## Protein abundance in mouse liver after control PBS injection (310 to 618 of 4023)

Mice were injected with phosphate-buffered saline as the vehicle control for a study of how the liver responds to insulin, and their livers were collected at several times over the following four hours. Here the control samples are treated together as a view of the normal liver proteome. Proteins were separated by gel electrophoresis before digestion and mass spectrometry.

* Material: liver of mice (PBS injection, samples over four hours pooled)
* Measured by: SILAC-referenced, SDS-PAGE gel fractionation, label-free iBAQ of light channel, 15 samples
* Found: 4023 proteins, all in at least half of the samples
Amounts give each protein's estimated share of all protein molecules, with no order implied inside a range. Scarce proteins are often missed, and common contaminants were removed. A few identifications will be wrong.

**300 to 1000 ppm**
Aadat (Kynurenine/alpha-aminoadipate aminotransferase, mitochondrial); Abcd3 (ATP-binding cassette sub-family D member 3); Acad11 (Acyl-CoA dehydrogenase family member 11); Acsl5 (Long-chain-fatty-acid--CoA ligase 5); Actn4 (Alpha-actinin-4); Actr3 (Actin-related protein 3); Acy3 (N-acyl-aromatic-L-amino acid amidohydrolase (carboxylate-forming)); Agmat (Guanidino acid hydrolase, mitochondrial); Agxt2 (Alanine--glyoxylate aminotransferase 2, mitochondrial); Akr1c19 (Aldo-keto reductase family 1, member C19); Aldh5a1 (Succinate-semialdehyde dehydrogenase, mitochondrial); Anp32a (Acidic leucine-rich nuclear phosphoprotein 32 family member A); Anxa6 (Annexin A6); Apoa1 (Apolipoprotein A-I); Apoe (Apolipoprotein E); Aqp1 (Aquaporin-1); Arhgdia (Rho GDP-dissociation inhibitor 1); Atp1a1 (Sodium/potassium-transporting ATPase subunit alpha-1); Bckdha (2-oxoisovalerate dehydrogenase subunit alpha, mitochondrial); Bckdhb (2-oxoisovalerate dehydrogenase subunit beta, mitochondrial); Bpnt1 (3'(2'),5'-bisphosphate nucleotidase 1); C1qbp (Complement component 1 Q subcomponent-binding protein, mitochondrial); Ca2 (Carbonic anhydrase 2); Canx (Calnexin); Cbs (Cystathionine beta-synthase).
Cct2 (T-complex protein 1 subunit beta); Cct3 (T-complex protein 1 subunit gamma); Cct4 (T-complex protein 1 subunit delta); Cct6a (T-complex protein 1 subunit zeta); Ces1 (Liver carboxylesterase 1); Ces2c (Acylcarnitine hydrolase); Ces2e (Pyrethroid hydrolase Ces2e); Cfl1 (Cofilin-1); Chchd3 (MICOS complex subunit Mic19); Chdh (Choline dehydrogenase, mitochondrial); Cmpk1 (UMP-CMP kinase); Coq9 (Ubiquinone biosynthesis protein COQ9, mitochondrial); Cpox (Oxygen-dependent coproporphyrinogen-III oxidase, mitochondrial); Cpt1a (Carnitine O-palmitoyltransferase 1, liver isoform); Crot (Peroxisomal carnitine O-octanoyltransferase); Cryz (Quinone oxidoreductase); Cs (Citrate synthase, mitochondrial); Csad (Cysteine sulfinic acid decarboxylase); Ctsb (Cathepsin B); Ctsd (Cathepsin D); Cyp2c50 (Cytochrome P450 2C50); Cyp2c70 (Cytochrome P450 2C70); Cyp2d10/Cyp2d11 (Cytochrome P450 2D10); Cyp2d22 (Cytochrome P450); Cyp4a12a (Cytochrome P450 4A12A).
Cyp7b1 (Cytochrome P450 7B1); Dcxr (L-xylulose reductase); Ddah1 (N(G),N(G)-dimethylarginine dimethylaminohydrolase 1); Ddc (Aromatic-L-amino-acid decarboxylase); Ddost (Dolichyl-diphosphooligosaccharide--protein glycosyltransferase 48 kDa subunit); Dhrs1 (Dehydrogenase/reductase SDR family member 1); Dhrs4 (Dehydrogenase/reductase SDR family member 4); Dlat (Dihydrolipoyllysine-residue acetyltransferase component of pyruvate dehydrogenase complex, mitochondrial); Dpys (Dihydropyrimidinase); Echdc2 (Enoyl-CoA hydratase domain-containing protein 2, mitochondrial); Eci2 (Enoyl-CoA delta isomerase 2); Eef1d (Elongation factor 1-delta); Eif2s1 (Eukaryotic translation initiation factor 2 subunit 1); Eif4a1 (Eukaryotic initiation factor 4A-I); Eif4a2 (Eukaryotic initiation factor 4A-II); Entpd5 (Ectonucleoside triphosphate diphosphohydrolase 5); Fasn (Fatty acid synthase); Fgg (Fibrinogen gamma chain); Fmo1 (Flavin-containing monooxygenase 1); Fth1 (Ferritin heavy chain); Ftl1 (Ferritin light chain 1); Galk1 (Galactokinase); Gamt (Guanidinoacetate N-methyltransferase); Gatd3 (Glutamine amidotransferase-like class 1 domain-containing protein 3, mitochondrial); Gbe1 (1,4-alpha-glucan-branching enzyme).
Gc (Vitamin D-binding protein); Gcat (2-amino-3-ketobutyrate coenzyme A ligase, mitochondrial); Gclc (Glutamate--cysteine ligase catalytic subunit); Gclm (Glutamate--cysteine ligase regulatory subunit); Gldc (Glycine dehydrogenase (decarboxylating), mitochondrial); Gls2 (Glutaminase liver isoform, mitochondrial); Gm20425; Gpt2 (Alanine aminotransferase 2); Gsta4 (Glutathione S-transferase A4); Gstm3 (Glutathione S-transferase Mu 3); Gsto1 (Glutathione S-transferase omega-1); Gstt2 (Glutathione S-transferase theta-2); H1-0 (Histone H1.0); H1-4 (Histone H1.4); Hagh (Hydroxyacylglutathione hydrolase, mitochondrial); Hao1 (2-Hydroxyacid oxidase 1); Hmgb1 (High mobility group protein B1); Hnrnpf (Heterogeneous nuclear ribonucleoprotein F); Hnrnpu (Heterogeneous nuclear ribonucleoprotein U); Hsd17b11 (Estradiol 17-beta-dehydrogenase 11); Hsd17b12 (Very-long-chain 3-oxoacyl-CoA reductase); Hsd17b13 (17-beta-hydroxysteroid dehydrogenase 13); Hsd17b2 (Estradiol 17-beta-dehydrogenase 2); Hsd17b8 ((3R)-3-hydroxyacyl-CoA dehydrogenase); Hsd3b3 (3 beta-hydroxysteroid dehydrogenase/Delta 5-->4-isomerase type 3).
Hsd3b5 (NADPH-dependent 3-keto-steroid reductase Hsd3b5); Iah1 (Isoamyl acetate-hydrolyzing esterase 1 homolog); Idh3a (Isocitrate dehydrogenase [NAD] subunit alpha, mitochondrial); Immt (MICOS complex subunit Mic60); Kyat1 (Kynurenine--oxoglutarate transaminase 1); Kynu (Kynureninase); Letm1 (Mitochondrial proton/calcium exchanger protein); Lrrc59 (Leucine-rich repeat-containing protein 59); Lypla1 (Acyl-protein thioesterase 1); Mccc1 (Methylcrotonoyl-CoA carboxylase subunit alpha, mitochondrial); Mccc2 (Methylcrotonoyl-CoA carboxylase beta chain, mitochondrial); Me1 (NADP-dependent malic enzyme); Mecr (Enoyl-[acyl-carrier-protein] reductase, mitochondrial); Mgst1 (Microsomal glutathione S-transferase 1); Mpst (3-mercaptopyruvate sulfurtransferase); Mtarc1 (Mitochondrial amidoxime-reducing component 1); Mttp (Microsomal triglyceride transfer protein large subunit); Mug1 (Murinoglobulin-1); Mup3 (Major urinary protein 3); Mup7 (Major urinary protein 7); Myh9 (Myosin-9); Nat8f2 (N-acetyltransferase family 8 member 2); Ndufa10 (NADH dehydrogenase [ubiquinone] 1 alpha subcomplex subunit 10, mitochondrial); Ndufa9 (NADH dehydrogenase [ubiquinone] 1 alpha subcomplex subunit 9, mitochondrial); Ndufb10 (NADH dehydrogenase [ubiquinone] 1 beta subcomplex subunit 10).
Ndufs1 (NADH-ubiquinone oxidoreductase 75 kDa subunit, mitochondrial); Ndufs2 (NADH dehydrogenase [ubiquinone] iron-sulfur protein 2, mitochondrial); Ndufv1 (NADH dehydrogenase [ubiquinone] flavoprotein 1, mitochondrial); Nqo2 (Ribosyldihydronicotinamide dehydrogenase [quinone]); Pa2g4 (Proliferation-associated protein 2G4); Pabpc1 (Polyadenylate-binding protein 1); Pcbp1 (Poly(rC)-binding protein 1); Pcca (Propionyl-CoA carboxylase alpha chain, mitochondrial); Pccb (Propionyl-CoA carboxylase beta chain, mitochondrial); Pdha1 (Pyruvate dehydrogenase E1 component subunit alpha, somatic form, mitochondrial); Pdhb (Pyruvate dehydrogenase E1 component subunit beta, mitochondrial); Pdia5 (Protein disulfide-isomerase A5); Pdxk (Pyridoxal kinase); Phyh (Phytanoyl-CoA dioxygenase, peroxisomal); Pipox (Peroxisomal sarcosine oxidase); Pklr (Pyruvate kinase PKLR); Pnp (Purine nucleoside phosphorylase); Pnpo (Pyridoxine-5'-phosphate oxidase); Pon3 (Serum paraoxonase/lactonase 3); Prkcsh (Glucosidase 2 subunit beta); Prodh2 (Hydroxyproline dehydrogenase); Psma1 (Proteasome subunit alpha type-1); Psma2 (Proteasome subunit alpha type-2); Psma4 (Proteasome subunit alpha type-4); Psma5 (Proteasome subunit alpha type-5).
Psma6 (Proteasome subunit alpha type-6); Psma7 (Proteasome subunit alpha type-7); Psmb1 (Proteasome subunit beta type-1); Psme1 (Proteasome activator complex subunit 1); Ptbp1 (Polypyrimidine tract-binding protein 1); Ptges3 (Prostaglandin E synthase 3); Qprt (Nicotinate-nucleotide pyrophosphorylase [carboxylating]); Rab11b/Rab11a (Ras-related protein Rab-11B); Rab14 (Ras-related protein Rab-14); Rab1a (Ras-related protein Rab-1A); Rab7a (Ras-related protein Rab-7a); Ran (GTP-binding nuclear protein Ran); Rdx (Radixin); Retsat (All-trans-retinol 13,14-reductase); Rnh1 (Ribonuclease inhibitor); Rpl10/Rpl10l (Large ribosomal subunit protein uL16); Rpl11 (Large ribosomal subunit protein uL5); Rpl12 (Large ribosomal subunit protein uL11); Rpl13 (Large ribosomal subunit protein eL13); Rpl13a (Large ribosomal subunit protein uL13); Rpl14 (Large ribosomal subunit protein eL14); Rpl17 (Large ribosomal subunit protein uL22); Rpl18 (Large ribosomal subunit protein eL18); Rpl19 (Large ribosomal subunit protein eL19); Rpl21 (Large ribosomal subunit protein eL21).
Rpl23a (Large ribosomal subunit protein uL23); Rpl24 (Large ribosomal subunit protein eL24); Rpl26 (Large ribosomal subunit protein uL24); Rpl4 (Large ribosomal subunit protein uL4); Rpl7 (Large ribosomal subunit protein uL30); Rpl8 (Large ribosomal subunit protein uL2); Rpl9 (Large ribosomal subunit protein uL6); Rps11 (Small ribosomal subunit protein uS17); Rps5 (Small ribosomal subunit protein uS7); Rps6 (Small ribosomal subunit protein eS6); Rps9 (Small ribosomal subunit protein uS4); Sar1b (Small COPII coat GTPase SAR1B); Selenbp1 (Methanethiol oxidase); Serpina1d (Alpha-1-antitrypsin 1-4); Sfxn1 (Sideroflexin-1); Slc25a1 (Tricarboxylate transport protein, mitochondrial); Slc25a10 (Mitochondrial dicarboxylate carrier); Slc25a11 (Mitochondrial 2-oxoglutarate/malate carrier protein); Slc25a20 (Mitochondrial carnitine/acylcarnitine carrier protein); Slc25a22 (Mitochondrial glutamate carrier 1); Snd1 (Staphylococcal nuclease domain-containing protein 1); Spr (Sepiapterin reductase); Stoml2 (Stomatin-like protein 2, mitochondrial); Sult1a1 (Sulfotransferase 1A1); Sult1d1 (Sulfotransferase 1 family member D1).
Suox (Sulfite oxidase, mitochondrial); Taldo1 (Transaldolase); Tgm2 (Protein-glutamine gamma-glutamyltransferase 2); Tmt1a (Methyltransferase like 7A1); Tpp1 (Tripeptidyl-peptidase 1); Trap1 (Heat shock protein 75 kDa, mitochondrial); Ttpa (Alpha-tocopherol transfer protein); U2af1 (Splicing factor U2AF 35 kDa subunit); Uba1 (Ubiquitin-like modifier-activating enzyme 1); Ugt2a3 (UDP-glucuronosyltransferase 2A3); Ugt3a2 (UDP-glucuronosyltransferase 3A2); Uroc1 (Urocanate hydratase); Vdac2 (Non-selective voltage-gated ion channel VDAC2); Vdac3 (Non-selective voltage-gated ion channel VDAC3); Vim (Vimentin); Ywhab (14-3-3 protein beta/alpha); Ywhaq (14-3-3 protein theta).

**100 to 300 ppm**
Acad8 (Isobutyryl-CoA dehydrogenase, mitochondrial); Acot1 (Acyl-coenzyme A thioesterase 1); Acsm5 (Acyl-coenzyme A synthetase ACSM5, mitochondrial); Actr2 (Actin-related protein 2); Adhfe1 (Hydroxyacid-oxoacid transhydrogenase, mitochondrial); Ahsg (Alpha-2-HS-glycoprotein); Akr1c12 (Aldo-keto reductase a); Aldoa (Fructose-bisphosphate aldolase A); Arf5 (ADP-ribosylation factor 5); Arpc2 (Actin-related protein 2/3 complex subunit 2); Atp1b1 (Sodium/potassium-transporting ATPase subunit beta-1); Cct5 (T-complex protein 1 subunit epsilon); Cct7 (T-complex protein 1 subunit eta); Cct8 (T-complex protein 1 subunit theta); Cdc42 (Cell division control protein 42 homolog); Ces2g (Carboxylic ester hydrolase); Clpp (ATP-dependent Clp protease proteolytic subunit, mitochondrial); Clybl (Citramalyl-CoA lyase, mitochondrial); Copb2 (Coatomer subunit beta'); Cope (Coatomer subunit epsilon); Cyb5a (Cytochrome b5); Cyp2a5 (Cytochrome P450 2A5); Cyp2c67 (Cytochrome P450, family 2, subfamily c, polypeptide 67); Dars1 (Aspartate--tRNA ligase, cytoplasmic); Decr2 (Peroxisomal 2,4-dienoyl-CoA reductase [(3E)-enoyl-CoA-producing]).
Dhfr (Dihydrofolate reductase); Dnaja1 (DnaJ homolog subfamily A member 1); Dpp4 (Dipeptidyl peptidase 4); Erp44 (Endoplasmic reticulum resident protein 44); Fahd1 (Oxaloacetate tautomerase FAHD1, mitochondrial); Fgb (Fibrinogen beta chain); Fkbp3 (Peptidyl-prolyl cis-trans isomerase FKBP3); Glod4 (Glyoxalase domain-containing protein 4); Gnb1 (Guanine nucleotide-binding protein G(I)/G(S)/G(T) subunit beta-1); Gnpnat1 (Glucosamine 6-phosphate N-acetyltransferase); Grpel1 (GrpE protein homolog 1, mitochondrial); Gstm7 (Glutathione S-transferase Mu 7); Gstt3 (Glutathione S-transferase theta-3); H2ac20/Hist2h2aa1 (Histone H2A type 2-C); H6pd (GDH/6PGL endoplasmic bifunctional protein); Hdhd3 (Haloacid dehalogenase-like hydrolase domain-containing protein 3); Hnrnpa0 (Heterogeneous nuclear ribonucleoprotein A0); Hnrnpd (Heterogeneous nuclear ribonucleoprotein D0); Hprt1 (Hypoxanthine-guanine phosphoribosyltransferase); Hsdl2 (Hydroxysteroid dehydrogenase-like protein 2); Iqgap2 (Ras GTPase-activating-like protein IQGAP2); Kyat3 (Kynurenine--oxoglutarate transaminase 3); Lman2 (Vesicular integral-membrane protein VIP36); Lonp1 (Lon protease homolog, mitochondrial); Mettl26 (Methyltransferase-like 26).
Mlec (Malectin); Mmut (Methylmalonyl-CoA mutase, mitochondrial); Mtco1 (Cytochrome c oxidase subunit 1); Mtx2 (Metaxin-2); Mup20 (Major urinary protein 20); Nadk2 (NAD kinase 2, mitochondrial); Naxe (NAD(P)H-hydrate epimerase); Ncl (Nucleolin); Ndufb9 (NADH dehydrogenase [ubiquinone] 1 beta subcomplex subunit 9); Ndufs4 (NADH dehydrogenase [ubiquinone] iron-sulfur protein 4, mitochondrial); Nipsnap3b (Protein NipSnap homolog 3B); Npm1 (Nucleophosmin); Ogdh (2-oxoglutarate dehydrogenase complex component E1); Pgls (6-phosphogluconolactonase); Plin2 (Perilipin-2); Pls3 (Plastin-3); Ppa2 (Inorganic pyrophosphatase 2, mitochondrial); Psma3 (Proteasome subunit alpha type-3); Psmb3 (Proteasome subunit beta type-3); Psmc4 (26S proteasome regulatory subunit 6B); Psmd11 (26S proteasome non-ATPase regulatory subunit 11); Psmd7 (26S proteasome non-ATPase regulatory subunit 7); Rap1b (Ras-related protein Rap-1b); Sar1a (Small COPII coat GTPase SAR1A); Sec13 (Protein SEC13 homolog).
Sec14l4 (SEC14-like protein 4); Sec61a1 (Protein transport protein Sec61 subunit alpha isoform 1); Sfxn2 (Sideroflexin-2); Shpk (Sedoheptulokinase); Slc2a2 (Solute carrier family 2, facilitated glucose transporter member 2); Srsf1 (Serine/arginine-rich splicing factor 1); Ssr1 (Translocon-associated protein subunit alpha); Ssr4 (Translocon-associated protein subunit delta); Tcp1 (T-complex protein 1 subunit alpha); Tdo2 (Tryptophan 2,3-dioxygenase); Tmed10 (Transmembrane emp24 domain-containing protein 10); Tmem205 (Transmembrane protein 205); Ttc38 (Tetratricopeptide repeat protein 38); Tuba4a (Tubulin alpha-4A chain); Txnl1 (Thioredoxin-like protein 1); Ugt1a6 (UDP-glucuronosyltransferase 1A6); Ybx1 (Y-box-binding protein 1).